Title: Homo sapiens ATP5MK, ATP synthase F(0) complex subunit k, mitochondrial [Q96IX5] (entries 1 to 283 of 850)

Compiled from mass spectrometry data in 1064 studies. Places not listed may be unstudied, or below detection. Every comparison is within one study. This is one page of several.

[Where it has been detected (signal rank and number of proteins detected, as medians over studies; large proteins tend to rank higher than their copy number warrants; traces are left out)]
  occipital artery — no. 64 of 4200 (1 study)
  jejunal enterocytes — no. 85 of 6200 (1 study)
  jejunal enteroids — no. 120 of 6700 (1 study)
  temporal artery — no. 100 of 4200 (1 study)
  soleus muscle — no. 160 of 4700 (2 studies, 140 to 180)
  neurons — no. 180 of 5800 (1 study)
  jejunal mucosa — no. 210 of 6400 (1 study)
  IMR-90 cells — no. 240 of 7500 (1 study)
  left ventricle myocardium — no. 150 of 2700 (2 studies, 100 to 200)
  double-positive cells — no. 220 of 5800 (1 study)
  interventricular septum — no. 240 of 5400 (1 study)
  PSN1 cells — no. 340 of 8900 (1 study)
  OV231 cells — no. 300 of 7200 (1 study)
  blastocyst — no. 270 of 5800 (1 study)
  colon cancer cells — no. 280 of 6100 (1 study)
  jejunum — no. 46 of 160 (1 study)
  right ventricle myocardium — no. 190 of 2600 (1 study)
  hCMEC/D3 cells — no. 310 of 5500 (2 studies, 140 to 480)
  iPSC-derived dopaminergic neurons — no. 390 of 8800 (1 study)
  microglia — no. 360 of 7200 (1 study)
  left ventricle — no. 320 of 5000 (5 studies, 270 to 750)
  right atrial appendage — no. 290 of 3900 (1 study)
  cultured adipocytes — no. 350 of 6000 (1 study)
  2-cell embryo — no. 360 of 6100 (1 study)
  NUGC-4 cells — no. 240 of 2300 (1 study)
  type 1 skeletal muscle fibers — no. 220 of 1900 (1 study)
  germinal vesicle oocytes — no. 400 of 6000 (1 study)
  CuFi-5 cells — no. 320 of 3700 (1 study)
  NCI-H660 cells — no. 560 of 9500 (1 study)
  CD4+ CAR-T cells — no. 410 of 5100 (1 study)
  temporal cortex — no. 400 of 4800 (2 studies, 380 to 420)
  leukemic stem/progenitor cells — no. 520 of 7800 (1 study)
  anterior lens capsule — no. 460 of 5500 (1 study)
  A375R cells — no. 460 of 5600 (1 study)
  heart left ventricle — no. 350 of 3100 (5 studies, 250 to 2200)
  telencephalic organoids — no. 480 of 5900 (1 study)
  bile duct — no. 440 of 4600 (1 study)
  bone marrow plasma cells — no. 400 of 3900 (1 study)
  iPSC-derived midbrain dopaminergic neurons — no. 530 of 6800 (2 studies, 300 to 760)
  LGG275 astrocytoma cells — no. 470 of 5300 (1 study)
  NBL-S cells — no. 410 of 3900 (1 study)
  mobilized peripheral blood CD34+ cells — no. 600 of 8300 (1 study)
  AMO-1 cells — no. 480 of 5300 (1 study)
  cardiac organoids — no. 480 of 5200 (2 studies, 260 to 710)
  substantia nigra — no. 470 of 4800 (3 studies, 77 to 2100)
  heart — no. 360 of 2800 (5 studies, 190 to 680)
  glioblastoma primary cells — no. 380 of 3200 (1 study)
  frontal lobe — no. 370 of 3000 (1 study)
  intrahepatic cholangiocarcinoma cell lines — no. 370 of 2700 (1 study)
  HMy2.C1R cells — no. 630 of 7700 (1 study)
  MKN45 cells — no. 350 of 2400 (1 study)
  cholangiocytes — no. 630 of 7500 (1 study)
  skin organoid epidermis — no. 660 of 7100 (1 study)
  skeletal muscle — no. 380 of 2300 (14 studies, middle half 320 to 460)
  liver metastasis — no. 660 of 7000 (1 study)
  CD4+ T cells — no. 700 of 7700 (3 studies, 620 to 1400)
  MEG-01 cells — no. 710 of 7300 (2 studies, 660 to 770)
  BT40 cells — no. 570 of 4600 (1 study)
  kidney organoids — no. 540 of 3800 (2 studies, 440 to 640)
  T-REx-293 cells — no. 750 of 7100 (2 studies, 440 to 1100)
  pancreatic ductal adenocarcinoma xenograft (Homo sapiens with Mus musculus) — no. 470 of 2800 (1 study)
  HMEC-1 cells — no. 520 of 3300 (1 study)
  skeletal muscle fibers — no. 430 of 2200 (7 studies, 160 to 1500)
  EA.hy926 cells — no. 820 of 7900 (2 studies)
  kidney — no. 500 of 2900 (5 studies, 250 to 1200)
  iPSC-derived cardiomyocytes — no. 540 of 3300 (7 studies, 180 to 1600)
  mature monocyte-derived dendritic cells (Homo sapiens with human herpesvirus 1) — no. 580 of 3800 (1 study)
  SUM159PT cells — no. 700 of 5400 (2 studies, 310 to 1100)
  SW1463 cells — no. 880 of 8600 (1 study)
  OV81.2 cells — no. 820 of 7200 (1 study)
  OVSAHO cells — no. 680 of 5000 (1 study)
  MDA-MB-415 cells — no. 620 of 4000 (1 study)
  neural progenitor cells — no. 840 of 7300 (3 studies, 360 to 1800)
  stem cell-derived islets — no. 670 of 4700 (1 study)
  glioma stem cells — no. 830 of 7000 (3 studies, 630 to 2000)
  primary hepatocytes — no. 690 of 4900 (3 studies, 510 to 1100)
  intracellular in epithelial cells (Pseudomonas aeruginosa with Homo sapiens) — no. 650 of 4200 (1 study)
  PEO1 cells — no. 790 of 6300 (1 study)
  HEK293 Flp-In cells — no. 930 of 8400 (1 study)
  rectal cancer — no. 650 of 4000 (1 study)
  CD8+ CAR-T cells — no. 820 of 6400 (1 study)
  Merkel cell carcinoma xenograft tumor (Homo sapiens with Mus musculus) — no. 1100 of 11000 (1 study)
  intestinal organoid monolayers (Homo sapiens with microbial community) — no. 820 of 6300 (1 study)
  cerebellum — no. 650 of 3700 (4 studies, 500 to 1100)
  HepaRG cells — no. 500 of 2200 (3 studies, 400 to 1400)
  monocyte-derived mature dendritic cells (Homo sapiens with Human alphaherpesvirus 1) — no. 660 of 3900 (1 study)
  AML cells — no. 820 of 6000 (3 studies, 180 to 960)
  muscle-tendon tissue — no. 590 of 3000 (1 study)
  AC16 cells — no. 860 of 6500 (2 studies, 790 to 940)
  hepatocyte spheroids — no. 610 of 3200 (3 studies, 250 to 690)
  sperm — no. 720 of 4500 (6 studies, 140 to 1200)
  OVCAR-3 cells — no. 930 of 7300 (3 studies, 370 to 960)
  BT-20 cells — no. 680 of 4000 (1 study)
  SU-DIPGXIII cells — no. 560 of 2600 (1 study)
  bone marrow — no. 690 of 3800 (2 studies, 560 to 810)
  myocardium — no. 590 of 2800 (1 study)
  kidney cortex — no. 760 of 4600 (2 studies, 320 to 1200)
  HCC1937 cells — no. 720 of 4100 (1 study)
  cerebellar cortex — no. 440 of 1500 (1 study)
  monocyte-derived mature dendritic cells — no. 710 of 3900 (1 study)
  ileum — no. 680 of 3500 (1 study)
  monocyte-derived mature dendritic cells (Homo sapiens with Human alphaherpesvirus 2) — no. 710 of 3900 (1 study)
  myotubes — no. 580 of 2500 (1 study)
  iPSC-derived macrophages — no. 840 of 5300 (3 studies, 670 to 1600)
  mature monocyte-derived dendritic cells (Homo sapiens with human herpesvirus 2) — no. 730 of 3800 (1 study)
  mature monocyte-derived dendritic cells — no. 730 of 3800 (1 study)
  imBMEP-A cells — no. 700 of 3500 (1 study)
  MOLM-13 cells — no. 920 of 5800 (3 studies, 170 to 1600)
  high-grade glioma — no. 820 of 4600 (1 study)
  aortic endothelial cells — no. 1100 of 8600 (1 study)
  hepatic stellate cells — no. 970 of 6400 (1 study)
  brainstem — no. 770 of 4000 (1 study)
  HEL cells — no. 900 of 5500 (1 study)
  thyroid — no. 560 of 2000 (2 studies, 520 to 590)
  prefrontal cortex — no. 470 of 1500 (1 study)
  cardiac endothelial cells — no. 1100 of 8400 (1 study)
  RCC4 cells — no. 1000 of 6300 (1 study)
  paraganglioma — no. 740 of 3500 (1 study)
  ERα-CALUX cells — no. 870 of 4700 (1 study)
  BT12 cells — no. 620 of 2400 (1 study)
  left atrium — no. 940 of 5300 (1 study)
  MCF-7 cells — no. 850 of 4200 (23 studies, middle half 510 to 1800)
  HUVEC — no. 1100 of 7300 (4 studies, 520 to 1700)
  HFE145 cells — no. 640 of 2400 (1 study)
  T47D cells — no. 800 of 3800 (5 studies, 340 to 2800)
  iPSC-derived cardiomyocyte differentiation culture — no. 870 of 4400 (1 study)
  IMR-32 cells — no. 750 of 3200 (1 study)
  diffuse intrinsic pontine glioma cells — no. 680 of 2600 (1 study)
  adipocytes — no. 820 of 3700 (2 studies, 340 to 1300)
  sensorimotor cortex — no. 770 of 3200 (1 study)
  colon goblet cells — no. 1100 of 6800 (1 study)
  bronchoalveolar lavage fluid — no. 930 of 4600 (1 study)
  A2780 cells — no. 1200 of 7300 (3 studies, 890 to 2100)
  brain microvascular endothelial cells — no. 1100 of 5900 (2 studies, 390 to 1700)
  Huh7 cells (Homo sapiens with Dengue virus) — no. 590 of 1800 (1 study)
  hepatocytes — no. 820 of 3500 (7 studies, 500 to 2100)
  endothelial colony forming cells — no. 1300 of 8300 (1 study)
  HEK293 cells — no. 1100 of 6000 (44 studies, middle half 790 to 1900)
  Huh7 cells (Homo sapiens with Zika virus) — no. 590 of 1800 (1 study)
  CD4+CCR6+ T cells — no. 980 of 5000 (1 study)
  brain endothelial cells — no. 1300 of 8500 (1 study)
  iPSC-derived neurons — no. 1200 of 6800 (6 studies, 220 to 1900)
  KM12C cells — no. 1200 of 6800 (1 study)
  iPSC-derived microglia — no. 780 of 3100 (3 studies, 420 to 1900)
  SH-SY5Y cells — no. 1200 of 7100 (10 studies, middle half 520 to 2500)
  kidney endothelial cells — no. 1300 of 8500 (1 study)
  glioblastoma cells — no. 1000 of 5400 (4 studies, 830 to 3300)
  THP-1 macrophages — no. 1000 of 5200 (6 studies, 300 to 2700)
  CD8+ T cell clones — no. 750 of 2800 (1 study)
  BEAS-2B cells — no. 1000 of 5100 (2 studies, 640 to 1400)
  skin mast cells — no. 770 of 2900 (1 study)
  Huh7 cells (Homo sapiens with Poliovirus) — no. 600 of 1800 (1 study)
  HaCaT cells — no. 1000 of 5200 (4 studies, 420 to 2100)
  peripheral blood leukemia cells — no. 1100 of 5600 (3 studies, 1100 to 1400)
  ascending colon — no. 690 of 2300 (1 study)
  VCaP cells — no. 1100 of 6300 (2 studies, 890 to 1400)
  olfactory bulb — no. 850 of 3300 (1 study)
  white matter — no. 890 of 3600 (3 studies, 480 to 1500)
  LNCaP cells — no. 1200 of 6100 (6 studies, 740 to 1200)
  stratum corneum — no. 880 of 3500 (1 study)
  prostate cancer organoids — no. 1300 of 7100 (1 study)
  liver — no. 1000 of 4800 (17 studies, middle half 740 to 1300)
  frontal cortex — no. 960 of 4100 (3 studies, 780 to 2000)
  CaOV3 cells — no. 1100 of 5000 (1 study)
  Huh7 cells — no. 1200 of 6900 (11 studies, middle half 780 to 1500)
  MV4-11 cells — no. 1200 of 6300 (6 studies, 70 to 1800)
  NIH:OVCAR-3 cells — no. 1100 of 4900 (1 study)
  SK-HEP-1 cells — no. 910 of 3600 (1 study)
  induced neurons — no. 1100 of 5400 (4 studies, 940 to 1600)
  liver endothelial cells — no. 1400 of 8400 (1 study)
  head and neck squamous cell carcinoma tumor — no. 1500 of 9200 (1 study)
  colorectal cancer organoid cells — no. 1000 of 4700 (2 studies, 1000 to 1100)
  lung endothelial cells — no. 1400 of 8500 (1 study)
  QH cells — no. 910 of 3500 (1 study)
  TT cells — no. 1400 of 8100 (1 study)
  pluripotent stem cells — no. 1200 of 5600 (1 study)
  T24 cells — no. 1200 of 6400 (2 studies, 960 to 1500)
  iPSC-derived astrocytes — no. 1300 of 6800 (3 studies, 1200 to 1300)
  HFF-1 cells — no. 1100 of 5400 (3 studies, 260 to 2000)
  granulosa cells — no. 980 of 4000 (4 studies, 610 to 2700)
  KM12SM cells — no. 1300 of 6700 (1 study)
  A375 cells — no. 1200 of 5800 (13 studies, middle half 1000 to 2700)
  subcutaneous adipose tissue — no. 1100 of 4800 (2 studies, 600 to 1600)
  H1944 cells — no. 810 of 2700 (1 study)
  middle temporal gyrus — no. 900 of 3200 (1 study)
  cardiac microtissue — no. 910 of 3300 (1 study)
  glioblastoma stem cells — no. 860 of 2900 (2 studies, 640 to 1100)
  patient-derived glioblastoma cells — no. 1000 of 4100 (1 study)
  LX-2 cells — no. 1400 of 7300 (2 studies, 920 to 1800)
  exocrine pancreas — no. 1200 of 5800 (2 studies, 410 to 2000)
  articular chondrocytes — no. 1400 of 7200 (1 study)
  MCF10A cells — no. 1100 of 4900 (8 studies, middle half 810 to 1300)
  iPSC-derived midbrain progenitor cells — no. 1300 of 6700 (1 study)
  iPSC-derived cardiac cells — no. 1300 of 6800 (1 study)
  MUTZ-3 cells — no. 1000 of 4200 (1 study)
  umbilical vein endothelial cells — no. 1200 of 5600 (4 studies, 560 to 3300)
  SK-N-BE(2) cells — no. 1300 of 6600 (2 studies, 180 to 2400)
  HL-60 cells — no. 1100 of 4600 (6 studies, 96 to 2900)
  adipose tissue mast cells — no. 880 of 3000 (1 study)
  U251 cells — no. 1200 of 5400 (3 studies, 870 to 1700)
  H460 cells — no. 1100 of 4800 (2 studies, 930 to 1300)
  RD cells — no. 1400 of 7700 (2 studies, 1400 to 1500)
  patient-derived tumoroids — no. 1300 of 6600 (1 study)
  143B cells — no. 1100 of 4500 (1 study)
  Huh7 xenograft tumor (Homo sapiens with Mus musculus) — no. 1100 of 4400 (1 study)
  gastric cancer cell lines — no. 1400 of 7500 (1 study)
  K562 cells — no. 1300 of 5900 (19 studies, middle half 840 to 2000)
  liver sinusoidal endothelial cells — no. 1400 of 6800 (1 study)
  left atrial appendage — no. 780 of 2200 (1 study)
  HEK293A cells — no. 1100 of 4400 (1 study)
  Caco-2 cells — no. 890 of 2800 (3 studies, 400 to 1300)
  peripheral blood AML blasts — no. 1300 of 5500 (1 study)
  blood outgrowth endothelial cells — no. 1600 of 8300 (1 study)
  C3A cells — no. 1000 of 3400 (1 study)
  MNT-1 cells — no. 1300 of 5800 (2 studies)
  MIA PaCa-2 cells — no. 1200 of 5200 (10 studies, middle half 770 to 1600)
  LS1034 cells — no. 1500 of 7900 (1 study)
  SK-N-BE(2)-C cells — no. 1200 of 4700 (1 study)
  OVCAR-8 cells — no. 1300 of 6000 (3 studies, 1300 to 3000)
  RPMI-8226 cells — no. 1300 of 6200 (2 studies, 580 to 2100)
  Panc-1 cells — no. 1300 of 6200 (6 studies, 990 to 2300)
  glioblastoma tumor — no. 960 of 3100 (1 study)
  HepG2 cells — no. 1400 of 6400 (18 studies, middle half 990 to 1700)
  cultured cancer cells — no. 1600 of 8300 (1 study)
  meningioma — no. 810 of 2100 (1 study)
  craniopharyngioma — no. 1100 of 3600 (1 study)
  induced pluripotent stem cells — no. 1500 of 7300 (18 studies, middle half 1300 to 2000)
  amygdala — no. 730 of 1700 (1 study)
  A1847 cells — no. 1200 of 4400 (1 study)
  skeletal muscle myotubes — no. 1000 of 3400 (2 studies, 550 to 1500)
  ML-2 cells — no. 1400 of 5800 (1 study)
  mesenchymal stem cells — no. 980 of 3000 (2 studies, 400 to 1600)
  gingival fibroblasts (Homo sapiens with Human alphaherpesvirus 1) — no. 1300 of 5200 (1 study)
  skin fibroblasts — no. 1200 of 4400 (7 studies, 360 to 2400)
  olfactory mucosa — no. 1000 of 3300 (1 study)
  platelets — no. 1000 of 3300 (4 studies, 860 to 1100)
  HT-29 cells — no. 1500 of 7100 (6 studies, 660 to 4200)
  SD-1 cells — no. 1400 of 5700 (1 study)
  pancreatic tumor epithelium — no. 1000 of 3200 (1 study)
  dermal fibroblasts — no. 1300 of 5400 (8 studies, middle half 1100 to 1500)
  epiretinal membrane — no. 610 of 1200 (1 study)
  valve interstitial cells — no. 1600 of 7600 (1 study)
  H1299 cells — no. 1600 of 7300 (3 studies, 1400 to 2700)
  embryonic stem cells — no. 1500 of 7200 (3 studies, 140 to 3700)
  SUP-T1 cells — no. 950 of 2700 (2 studies, 300 to 1600)
  medulla oblongata — no. 990 of 2900 (1 study)
  HPAC cells — no. 1400 of 6100 (1 study)
  iPS cells — no. 1500 of 6700 (2 studies, 950 to 2100)
  dentate gyrus — no. 1300 of 4900 (1 study)
  chronic lymphocytic leukemia cells — no. 1100 of 3800 (3 studies, 530 to 1200)
  A431 cells — no. 1700 of 7900 (3 studies, 300 to 3500)
  OMM2.5 cells — no. 1100 of 3400 (1 study)
  hematopoietic stem cells — no. 1100 of 3500 (1 study)
  IGROV1 cells — no. 1300 of 5200 (1 study)
  DKFZ-BT66 cells — no. 1400 of 5700 (1 study)
  monocyte-derived macrophages — no. 1300 of 5000 (8 studies, middle half 640 to 1600)
  macrophages — no. 1100 of 3600 (2 studies, 790 to 1500)
  ES-2 cells — no. 1300 of 4800 (1 study)
  hepatocyte-like cells — no. 1100 of 3300 (1 study)
  skin tumor — no. 1500 of 6500 (1 study)
  iPSC-derived neural stem cells (Homo sapiens with Zika virus) — no. 730 of 1500 (1 study)
  A549 cells (Homo sapiens with Severe acute respiratory syndrome coronavirus 2) — no. 1100 of 3600 (3 studies, 840 to 2100)
  22Rv1 cells — no. 1400 of 5200 (7 studies, 750 to 3500)
  KURAMOCHI cells — no. 1400 of 5100 (1 study)
  THP-1 cells (Homo sapiens with Mycobacterium marinum) — no. 1100 of 3100 (1 study)
  ChiPS4 cells — no. 1200 of 3900 (1 study)
  skin — no. 1300 of 4300 (4 studies, 960 to 2200)
  intestine — no. 890 of 2200 (1 study)
  Jurkat cells — no. 1500 of 5900 (16 studies, middle half 1200 to 1800)
  brown adipocytes — no. 1100 of 3100 (1 study)
  SK-BR-3 cells — no. 1300 of 4500 (2 studies, 830 to 1800)
  A549 cells — no. 1500 of 6200 (22 studies, middle half 970 to 2100)
  HK-2 cells — no. 1300 of 4600 (2 studies, 390 to 2200)
  CD34+ bone marrow cells — no. 1200 of 4100 (1 study)
  Ramos cells — no. 1300 of 4500 (5 studies, 820 to 2100)
  C1R cells — no. 930 of 2200 (1 study)
  EBC-1 cells — no. 1400 of 5000 (2 studies)
  iPSC-derived endothelial cells — no. 1600 of 6700 (1 study)
  T cells — no. 1200 of 3900 (6 studies, 650 to 1600)
  NUGC cells — no. 940 of 2200 (1 study)
  fibroblasts — no. 1400 of 4700 (4 studies, 800 to 1800)
  RH36 cells — no. 1300 of 4300 (1 study)
  EOL-1 cells — no. 1500 of 5900 (1 study)